Os01g0139200 – Os01g0139200 protein in Oryza sativa

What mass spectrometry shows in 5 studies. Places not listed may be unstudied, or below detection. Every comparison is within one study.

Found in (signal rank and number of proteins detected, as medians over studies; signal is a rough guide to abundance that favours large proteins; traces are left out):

- cultured cells — rank 680 of 1900 (1 study)
- leaf — rank 1600 of 7500 (3 studies, 770 to 3800)
- seedling — rank 1800 of 4200 (1 study)
- seed — rank 2400 of 6000 (1 study)

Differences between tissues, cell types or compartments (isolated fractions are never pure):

- seed vs leaf, in Oryza sativa: 4x lower (n=3)